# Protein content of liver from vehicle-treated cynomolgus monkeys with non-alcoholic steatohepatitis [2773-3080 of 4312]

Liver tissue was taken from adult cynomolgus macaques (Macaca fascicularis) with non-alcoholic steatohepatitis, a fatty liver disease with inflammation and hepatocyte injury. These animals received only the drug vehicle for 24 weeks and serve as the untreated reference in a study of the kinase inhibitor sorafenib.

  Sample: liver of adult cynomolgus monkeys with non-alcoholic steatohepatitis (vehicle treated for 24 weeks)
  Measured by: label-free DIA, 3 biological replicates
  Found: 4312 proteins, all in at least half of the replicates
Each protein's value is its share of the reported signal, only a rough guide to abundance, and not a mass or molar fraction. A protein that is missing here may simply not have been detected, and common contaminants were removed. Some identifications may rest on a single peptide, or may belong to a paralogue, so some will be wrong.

2773. CLTB – Clathrin light chain: 13 ppm
2774. EGM_09453 – Pyroglutamyl-peptidase I: 13 ppm
2775. EGM_13447 – EF-hand domain-containing protein: 13 ppm, seen in 2 of 3
2776. MICU1 – Calcium uptake protein 1, mitochondrial: 13 ppm
2777. EGM_12352 – Multisynthase complex auxiliary component p38: 13 ppm
2778. DSCAM – Uncharacterized protein: 13 ppm, seen in 2 of 3
2779. SUPV3L1 – Helicase C-terminal domain-containing protein: 13 ppm
2780. PURB – Purine rich element binding protein B: 13 ppm
2781. NHLRC2 – Thioredoxin domain-containing protein: 13 ppm
2782. A0A2K5VGC4 – Ribosomal protein S6 kinase: 13 ppm
2783. MRPL38 – Uncharacterized protein: 13 ppm
2784. PIK3AP1 – DBB domain-containing protein: 13 ppm
2785. A0A2K5UFI2 – Ribosomal_S5_C domain-containing protein: 13 ppm
2786. EGM_15435 – Nucleotide exchange factor SIL1: 13 ppm
2787. ENAH – WH1 domain-containing protein: 13 ppm, seen in 2 of 3
2788. TRAPPC4 – Uncharacterized protein: 13 ppm
2789. CIRBP – RRM domain-containing protein: 12 ppm
2790. EGM_20837 – Ovarian carcinoma immunoreactive antigen-like protein: 12 ppm
2791. RANGAP1 – RanGAP1_C domain-containing protein: 12 ppm
2792. I7GK70 – Macaca fascicularis brain cDNA clone: QorA-13510, similar to human WD repeat domain 33 (WDR33), mRNA, RefSeq: NM_018383.2: 12 ppm
2793. LETMD1 – Letm1 RBD domain-containing protein: 12 ppm
2794. UBFD1 – Ubiquitin-like domain-containing protein: 12 ppm
2795. I7GH21 – Amino acid transporter heavy chain SLC3A2: 12 ppm
2796. CNRIP1 – CB1 cannabinoid receptor-interacting protein 1: 12 ppm
2797. EGM_01905 – Oxysterol-binding protein: 12 ppm, seen in 2 of 3
2798. ACACB – Uncharacterized protein: 12 ppm
2799. NGLY1 – Peptide-N(4)-(N-acetyl-beta-glucosaminyl)asparagine amidase: 12 ppm
2800. SNX9 – Sorting nexin: 12 ppm
2801. EMC2 – TPR_REGION domain-containing protein: 12 ppm
2802. EGM_02131 – RNA-binding motif protein 39: 12 ppm
2803. COMMD7 – COMM domain-containing protein: 12 ppm
2804. I7G7I5 – Macaca fascicularis brain cDNA clone: QbsB-10390, similar to human ADP-ribosylation factor 5 (ARF5), mRNA, RefSeq: NM_001662.2: 12 ppm
2805. COQ6 – Ubiquinone biosynthesis monooxygenase COQ6, mitochondrial: 12 ppm
2806. UBE2Z – UBIQUITIN_CONJUGAT_2 domain-containing protein: 12 ppm
2807. PDE12 – Endo/exonuclease/phosphatase domain-containing protein: 12 ppm
2808. A0A2K5UPJ9 – MRP-S28 domain-containing protein: 12 ppm
2809. EGM_09232 – A2M domain-containing protein: 12 ppm, seen in 2 of 3
2810. FRG1 – Uncharacterized protein: 12 ppm, seen in 2 of 3
2811. PRPF31 – Nop domain-containing protein: 12 ppm
2812. TCERG1 – Uncharacterized protein: 12 ppm
2813. CDK5RAP3 – Uncharacterized protein: 12 ppm
2814. NUDT19 – Nudix hydrolase domain-containing protein: 12 ppm
2815. NAPEPLD – Lactamase_B domain-containing protein: 12 ppm
2816. A0A2K5VIF7 – SH3 domain-containing protein: 12 ppm
2817. MMAA – Uncharacterized protein: 12 ppm
2818. LARS – Leucine--tRNA ligase, cytoplasmic: 12 ppm
2819. NOP2 – SAM_MT_RSMB_NOP domain-containing protein: 12 ppm
2820. SELENOH – Selenoprotein H: 12 ppm
2821. MEAK7 – TLDc domain-containing protein: 12 ppm
2822. PTK2 – Uncharacterized protein: 12 ppm
2823. EGM_15309 – Peroxisomal multifunctional enzyme type 2: 12 ppm, seen in 2 of 3
2824. A0A2K5V3V8 – PCI domain-containing protein: 12 ppm
2825. PPP6R2 – Uncharacterized protein: 12 ppm
2826. A0A2K5WR14 – P-type phospholipid transporter: 12 ppm
2827. SRP72 – Signal recognition particle subunit SRP72: 12 ppm
2828. EGM_18079 – J domain-containing protein: 12 ppm
2829. A0A2K5UF09 – Unconventional myosin-Vb: 12 ppm
2830. TMED4 – GOLD domain-containing protein: 12 ppm
2831. EGM_11634 – Coronin: 12 ppm
2832. ELOVL5 – Very long chain fatty acid elongase 5: 12 ppm
2833. TRIM28 – Uncharacterized protein: 12 ppm
2834. AKT1S1 – Uncharacterized protein: 12 ppm
2835. A0A2K5WAD0 – Protein-serine/threonine kinase: 12 ppm
2836. COG5 – Uncharacterized protein: 12 ppm
2837. EGM_19491 – Ig-like domain-containing protein: 12 ppm
2838. LAMTOR5 – Uncharacterized protein: 12 ppm
2839. EGM_12979 – Caldesmon 1: 12 ppm
2840. UQCRH – Cytochrome b-c1 complex subunit 6, mitochondrial: 12 ppm, seen in 2 of 3
2841. EGM_13947 – Splicing factor 3B subunit 5: 12 ppm
2842. CFD – Peptidase S1 domain-containing protein: 12 ppm
2843. MRPL28 – Uncharacterized protein: 12 ppm
2844. PAIP1 – MIF4G domain-containing protein: 12 ppm
2845. EGM_01567 – Complement factor H: 12 ppm
2846. EGM_13633 – Transmembrane protein 63B: 12 ppm
2847. MSN – FERM domain-containing protein: 12 ppm
2848. EGM_15583 – HTH La-type RNA-binding domain-containing protein: 12 ppm
2849. KLKB1 – Uncharacterized protein: 12 ppm
2850. CD38 – ADP-ribosyl cyclase/cyclic ADP-ribose hydrolase 1: 12 ppm, seen in 2 of 3
2851. NFU1 – Nfu_N domain-containing protein: 12 ppm
2852. A0A2K5U2T6 – tRNA-synt_1c domain-containing protein: 12 ppm
2853. I7G2D2 – Histone deacetylase complex subunit SAP18: 12 ppm
2854. SPHK2 – DAGKc domain-containing protein: 12 ppm
2855. TTC39C – Uncharacterized protein: 12 ppm
2856. CZIB – Uncharacterized protein: 12 ppm
2857. A0A2K5WB19 – Sulfatase domain-containing protein: 12 ppm
2858. EXOSC6 – RNase_PH domain-containing protein: 12 ppm
2859. RECQL – ATP-dependent DNA helicase: 12 ppm
2860. EGM_21267 – Peptidase S1 domain-containing protein: 12 ppm
2861. A0A2K5VC32 – Aldo_ket_red domain-containing protein: 12 ppm
2862. A0A2K5UIS6 – RF_PROK_I domain-containing protein: 12 ppm
2863. SLC39A11 – Uncharacterized protein: 12 ppm
2864. EGM_01120 – SNARE-associated protein Snapin: 12 ppm
2865. ATP13A1 – Cation-transporting ATPase: 12 ppm
2866. CALCOCO2 – Calcium-binding and coiled-coil domain-containing protein 2: 12 ppm
2867. EGM_09319 – Karyopherin beta-2b: 12 ppm
2868. CYP4F57 – Cytochrome P450 family 4 subfamily F member 57: 12 ppm, seen in 2 of 3
2869. CHERP – Uncharacterized protein: 12 ppm
2870. PDK2 – Protein-serine/threonine kinase: 12 ppm
2871. NPC1 – SSD domain-containing protein: 12 ppm
2872. NBAS – Uncharacterized protein: 12 ppm
2873. UFSP2 – Uncharacterized protein: 12 ppm
2874. EGM_06441 – VPS26 retromer complex component B: 12 ppm
2875. TOR1B – Torsin: 12 ppm
2876. I7GPF3 – SERPIN domain-containing protein: 12 ppm
2877. SCAMP2 – Secretory carrier-associated membrane protein: 12 ppm
2878. TIMM21 – Uncharacterized protein: 12 ppm
2879. A0A2K5U0U5 – High mobility group protein B2: 12 ppm
2880. TBC1D17 – Rab-GAP TBC domain-containing protein: 12 ppm
2881. SIRT2 – NAD-dependent protein deacetylase sirtuin-2: 12 ppm
2882. A0A2K5VG72 – Methyltransf_25 domain-containing protein: 11 ppm
2883. BRK1 – Macaca fascicularis brain cDNA clone: QflA-18578, similar to human chromosome 3 open reading frame 10 (C3orf10), mRNA, RefSeq: NM_018462.3: 11 ppm
2884. EGM_06229 – 6-pyruvoyl tetrahydrobiopterin synthase: 11 ppm
2885. SEPT10 – Septin-type G domain-containing protein: 11 ppm
2886. RFC4 – AAA domain-containing protein: 11 ppm
2887. GUCY1B1 – Guanylate cyclase domain-containing protein: 11 ppm
2888. A0A2K5TRD1 – Dihydrolipoamide acetyltransferase component of pyruvate dehydrogenase complex: 11 ppm
2889. DCUN1D1 – DCN1-like protein: 11 ppm
2890. TOR1AIP1 – Uncharacterized protein: 11 ppm
2891. EGM_10303 – SAM-dependent MTase TRM10-type domain-containing protein: 11 ppm
2892. LCAT – Uncharacterized protein: 11 ppm
2893. EIF3J – Eukaryotic translation initiation factor 3 subunit J: 11 ppm
2894. BCCIP – Uncharacterized protein: 11 ppm
2895. EGM_00856 – Calponin: 11 ppm
2896. MYOF – Uncharacterized protein: 11 ppm
2897. A0A2K5WR99 – Transmembrane protein 214: 11 ppm
2898. EGM_10676 – NADH dehydrogenase [ubiquinone] 1 alpha subcomplex assembly factor 3: 11 ppm
2899. EGM_07954 – Amine oxidase: 11 ppm
2900. GAPVD1 – Uncharacterized protein: 11 ppm
2901. EGM_18174 – AAA domain-containing protein: 11 ppm
2902. MYH7B – Uncharacterized protein: 11 ppm
2903. ZFYVE21 – FYVE-type domain-containing protein: 11 ppm
2904. EGM_09772 – Peptidylprolyl isomerase: 11 ppm
2905. Q25NQ2 – Macaca fascicularis brain cDNA clone: QorA-10239, similar to human Sjogren syndrome antigen B (autoantigen La) (SSB), mRNA, RefSeq: NM_003142.2: 11 ppm
2906. MOCS3 – Adenylyltransferase and sulfurtransferase MOCS3: 11 ppm
2907. AHSG – Uncharacterized protein: 11 ppm
2908. TTN – Uncharacterized protein: 11 ppm
2909. EGM_00957 – MFS domain-containing protein: 11 ppm
2910. A0A2K5UKI4 – acidPPc domain-containing protein: 11 ppm
2911. EGM_18700 – Amine oxidase: 11 ppm, seen in 2 of 3
2912. NUP188 – Uncharacterized protein: 11 ppm
2913. EGM_16732 – Spectrin beta chain: 11 ppm
2914. A0A2K5TL09 – Protein kinase domain-containing protein: 11 ppm
2915. HRG – Uncharacterized protein: 11 ppm
2916. MCAT – PKS_AT domain-containing protein: 11 ppm
2917. ZW10 – Uncharacterized protein: 11 ppm
2918. EGM_20701 – Stress-induced-phosphoprotein 1: 11 ppm, seen in 2 of 3
2919. A0A2K5TZ60 – RING-type domain-containing protein: 11 ppm
2920. G7PBN1 – Serine/threonine-protein phosphatase 2A 56 kDa regulatory subunit: 11 ppm
2921. SLC16A2 – MFS domain-containing protein: 11 ppm
2922. A0A2K5TWN7 – Tubulin beta chain: 11 ppm
2923. EGM_04178 – SF3b1 domain-containing protein: 11 ppm
2924. RPA1 – Replication protein A subunit: 11 ppm
2925. LEMD2 – LEM domain-containing protein: 11 ppm
2926. TARS2 – AA_TRNA_LIGASE_II domain-containing protein: 11 ppm
2927. A0A2K5VSM6 – SAP domain-containing protein: 11 ppm
2928. EGM_00407 – PKS_ER domain-containing protein: 11 ppm
2929. A0A2K5VY21 – A_deaminase domain-containing protein: 11 ppm
2930. VWA1 – von Willebrand factor A domain containing 1: 11 ppm
2931. A0A2K5U3B6 – CXADR Ig-like cell adhesion molecule: 11 ppm
2932. EGM_17870 – Peptide-methionine (R)-S-oxide reductase: 11 ppm
2933. OSBPL8 – Oxysterol-binding protein: 11 ppm
2934. STK25 – Protein kinase domain-containing protein: 11 ppm
2935. PRPF4B – Protein kinase domain-containing protein: 11 ppm
2936. EGM_12724 – Transmembrane protein 195: 11 ppm, seen in 2 of 3
2937. EGM_18339 – non-specific serine/threonine protein kinase: 11 ppm
2938. GPD2 – Glycerol-3-phosphate dehydrogenase: 11 ppm
2939. PISD – Phosphatidylserine decarboxylase proenzyme, mitochondrial: 11 ppm
2940. EGM_15223 – Metallo-beta-lactamase domain-containing protein 2: 11 ppm
2941. APOA4 – Apolipoprotein A-IV: 11 ppm
2942. SMPDL3A – Acid sphingomyelinase-like phosphodiesterase: 11 ppm
2943. CDC42BPB – Uncharacterized protein: 11 ppm
2944. ARAF – Uncharacterized protein: 11 ppm
2945. MOSPD2 – MSP domain-containing protein: 11 ppm
2946. NMNAT1 – Nicotinamide-nucleotide adenylyltransferase: 11 ppm
2947. EGM_01067 – Vacuolar protein sorting-associated protein 45: 11 ppm
2948. EGM_18588 – CTP synthase: 11 ppm
2949. LRG1 – LRRCT domain-containing protein: 11 ppm
2950. A0A2K5V1N3 – U2 small nuclear RNA auxiliary factor 1: 11 ppm
2951. EGM_13967 – Costars domain-containing protein: 11 ppm
2952. EIF2B4 – Uncharacterized protein: 11 ppm
2953. CRELD1 – Uncharacterized protein: 11 ppm
2954. MAVS – CARD_2 domain-containing protein: 11 ppm
2955. AMDHD2 – Amidohydro-rel domain-containing protein: 11 ppm
2956. STAT2 – Signal transducer and activator of transcription: 11 ppm
2957. EGM_17589 – Undulin: 11 ppm
2958. LBR – Tudor domain-containing protein: 11 ppm
2959. FMC1-LUC7L2 – RNA-binding protein Luc7-like: 11 ppm
2960. RHAG – Ammonium_transp domain-containing protein: 11 ppm
2961. PTPN1 – Tyrosine-protein phosphatase non-receptor type: 11 ppm
2962. EGM_00118 – GLTP domain-containing protein: 11 ppm
2963. G3BP1 – Uncharacterized protein: 11 ppm
2964. TJP1 – Uncharacterized protein: 11 ppm
2965. PPT1 – Palmitoyl-protein thioesterase 1: 11 ppm
2966. GLRX5 – Glutaredoxin domain-containing protein: 11 ppm
2967. CHP1 – Uncharacterized protein: 11 ppm
2968. EDF1 – HTH cro/C1-type domain-containing protein: 11 ppm
2969. EGM_18350 – Xaa-Pro aminopeptidase 1: 11 ppm
2970. DAG1 – Peptidase S72 domain-containing protein: 11 ppm
2971. MPP1 – Uncharacterized protein: 11 ppm
2972. C1R – Complement C1r subcomponent: 11 ppm
2973. EGM_19346 – Emerin: 11 ppm
2974. BZW2 – eIF5-mimic protein 1: 11 ppm
2975. CNPY4 – DUF3456 domain-containing protein: 11 ppm
2976. EGM_00691 – Oxysterol-binding protein: 11 ppm
2977. EGM_04669 – Sorting nexin-17: 11 ppm
2978. FAM98A – Uncharacterized protein: 11 ppm
2979. EGM_13267 – Thymosin beta: 11 ppm
2980. EGM_14304 – Ubiquitin-conjugating enzyme E2 K: 11 ppm
2981. DAP3 – Uncharacterized protein: 11 ppm
2982. EGM_03338 – Ribosomal_L7Ae domain-containing protein: 11 ppm
2983. TMTC3 – TPR_REGION domain-containing protein: 11 ppm
2984. NAPG – Uncharacterized protein: 11 ppm
2985. BCHE – Carboxylic ester hydrolase: 11 ppm, seen in 2 of 3
2986. WDR91 – Uncharacterized protein: 11 ppm
2987. DNAJC2 – DnaJ homolog subfamily C member 2: 11 ppm
2988. UBA3 – NEDD8-activating enzyme E1 catalytic subunit: 11 ppm
2989. EGM_11027 – Plastin 1: 11 ppm
2990. RDH13 – Uncharacterized protein: 11 ppm
2991. PTPRC – Uncharacterized protein: 11 ppm
2992. EGM_05596 – Bone marrow proteoglycan: 11 ppm
2993. SMARCC2 – Uncharacterized protein: 11 ppm, seen in 2 of 3
2994. EGM_08009 – Dephospho-CoA kinase domain-containing protein: 11 ppm
2995. SDR39U1 – Uncharacterized protein: 10 ppm
2996. EGM_06739 – DnaJ-like protein subfamily C member 25: 10 ppm, seen in 2 of 3
2997. SUN2 – SUN domain-containing protein: 10 ppm
2998. MRPL4 – Uncharacterized protein: 10 ppm
2999. EGM_01291 – Ubiquitin-fold modifier-conjugating enzyme 1: 10 ppm
3000. A0A2K5TP02 – Ig-like domain-containing protein: 10 ppm
3001. VAMP7 – Uncharacterized protein: 10 ppm
3002. AGO1 – Uncharacterized protein: 10 ppm
3003. RPS6KA1 – Ribosomal protein S6 kinase: 10 ppm
3004. EGM_04802 – Endoplasmic reticulum lectin: 10 ppm
3005. MAP2K1 – Protein kinase domain-containing protein: 10 ppm, seen in 2 of 3
3006. A0A2K5V2N3 – Pex14_N domain-containing protein: 10 ppm
3007. CASP7 – Uncharacterized protein: 10 ppm
3008. CD9 – Tetraspanin: 10 ppm
3009. EGM_18804 – Structural maintenance of chromosomes protein: 10 ppm
3010. RPIA – Uncharacterized protein: 10 ppm
3011. EGM_18121 – Solute carrier family 25 member 16: 10 ppm
3012. PALM3 – Uncharacterized protein: 10 ppm
3013. PSPC1 – Uncharacterized protein: 10 ppm
3014. PPIL3 – Peptidyl-prolyl cis-trans isomerase: 10 ppm
3015. EGM_17328 – Tyrosine-protein kinase: 10 ppm
3016. PRTN3 – Peptidase S1 domain-containing protein: 10 ppm
3017. G7PBS7 – DUF1624 domain-containing protein: 10 ppm, seen in 2 of 3
3018. APPL2 – Uncharacterized protein: 10 ppm
3019. SART3 – Uncharacterized protein: 10 ppm
3020. EGM_02068 – Fat-inducing protein 2: 10 ppm
3021. COL4A1 – Collagen IV NC1 domain-containing protein: 10 ppm
3022. EGM_15024 – 3-hydroxy-3-methylglutaryl coenzyme A synthase: 10 ppm
3023. IDNK – Gluconokinase: 10 ppm
3024. ARHGAP17 – Uncharacterized protein: 10 ppm
3025. G7PNT5 – zf-Tim10_DDP domain-containing protein: 10 ppm
3026. A0A2K5WBM5 – t-SNARE coiled-coil homology domain-containing protein: 10 ppm
3027. BRAT1 – Uncharacterized protein: 10 ppm
3028. CHKB – Uncharacterized protein: 10 ppm
3029. RRAS2 – Uncharacterized protein: 10 ppm
3030. A0A2K5TWH0 – Fibrinogen C-terminal domain-containing protein: 10 ppm, seen in 2 of 3
3031. EGM_09468 – Putative ATP-dependent RNA helicase DDX49: 10 ppm, seen in 2 of 3
3032. UBA5 – ThiF domain-containing protein: 10 ppm
3033. PTPN9 – Uncharacterized protein: 10 ppm
3034. HEATR3 – Uncharacterized protein: 10 ppm
3035. NUP205 – Uncharacterized protein: 10 ppm
3036. SP100 – Uncharacterized protein: 10 ppm, seen in 2 of 3
3037. ITPRID2 – KRAP_IP3R_bind domain-containing protein: 10 ppm
3038. RNASE6 – RNAse_Pc domain-containing protein: 10 ppm
3039. MRPS9 – Uncharacterized protein: 10 ppm
3040. EGM_00389 – WH2 domain-containing protein: 10 ppm
3041. COMMD6 – COMM domain-containing protein: 10 ppm
3042. NADSYN1 – Glutamine-dependent NAD(+) synthetase: 10 ppm
3043. A0A2K5UAW7 – C-type lectin domain-containing protein: 10 ppm
3044. ADPGK – Uncharacterized protein: 10 ppm
3045. EGM_18573 – Ankyrin repeat and SOCS box protein 9: 10 ppm
3046. KPNA6 – Importin subunit alpha: 10 ppm
3047. RAE1 – mRNA export factor: 10 ppm
3048. A0A2K5UTI1 – Ig-like domain-containing protein: 10 ppm, seen in 2 of 3
3049. FARP2 – Uncharacterized protein: 10 ppm
3050. FAF1 – UBX domain-containing protein: 10 ppm
3051. EGM_12289 – Stress-70 protein chaperone microsome-associated 60 kDa protein: 10 ppm
3052. EGM_19648 – Ras-related protein Ral-A: 10 ppm
3053. EGM_05498 – Ubiquinol-cytochrome-c reductase complex assembly factor 3: 10 ppm
3054. EGM_09773 – Ig-like domain-containing protein: 10 ppm
3055. ETHE1 – Lactamase_B domain-containing protein: 10 ppm
3056. EGM_04229 – Cytochrome P450 family 20 subfamily A member 1: 10 ppm
3057. IPO9 – Importin N-terminal domain-containing protein: 10 ppm
3058. OS9 – PRKCSH domain-containing protein: 10 ppm
3059. TBCK – Uncharacterized protein: 10 ppm
3060. DDX23 – Uncharacterized protein: 10 ppm
3061. TPRG1L – HSac2 domain-containing protein: 10 ppm
3062. PEX6 – Uncharacterized protein: 10 ppm
3063. CHMP6 – Uncharacterized protein: 10 ppm
3064. PEX16 – Peroxisomal membrane protein PEX16: 10 ppm
3065. EGM_20983 – DUF1681 domain-containing protein: 9.9 ppm
3066. EGM_02911 – COP9 signalosome complex subunit 7a: 9.9 ppm
3067. ITGA10 – Uncharacterized protein: 9.9 ppm
3068. A0A2K5VDM7 – Uncharacterized protein: 9.9 ppm
3069. EGM_04765 – PPR_long domain-containing protein: 9.9 ppm
3070. EGM_18511 – Glycogenin-2: 9.9 ppm
3071. ANP32E – Acidic leucine-rich nuclear phosphoprotein 32 family member: 9.9 ppm
3072. TMEM238 – Transmembrane protein 238: 9.8 ppm
3073. OIT3 – ZP domain-containing protein: 9.8 ppm
3074. EGM_15454 – Prefoldin subunit 1: 9.8 ppm
3075. PNPLA8 – PNPLA domain-containing protein: 9.8 ppm
3076. ITGA6 – Integrin_alpha2 domain-containing protein: 9.8 ppm
3077. DYSF – Uncharacterized protein: 9.8 ppm
3078. ACSS2 – Uncharacterized protein: 9.8 ppm
3079. OLA1 – Obg-like ATPase 1: 9.8 ppm
3080. A0A2K5X4U8 – ANK_REP_REGION domain-containing protein: 9.8 ppm